## Myh9l1 (myosin-9-like), Rattus norvegicus

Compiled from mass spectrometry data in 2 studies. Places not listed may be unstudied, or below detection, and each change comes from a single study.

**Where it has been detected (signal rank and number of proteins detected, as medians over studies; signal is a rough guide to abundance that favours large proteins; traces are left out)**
- right ventricle  rank 920 of 5300 (1 study)
- left atrium  rank 1000 of 5600 (1 study)
- right atrium  rank 1300 of 5700 (1 study)
- left ventricle  rank 1600 of 5400 (1 study)

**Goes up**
- Tbx18 transduction vs GFP transduction [neonatal rat ventricular myocytes in culture]: 2.5-fold (n=5)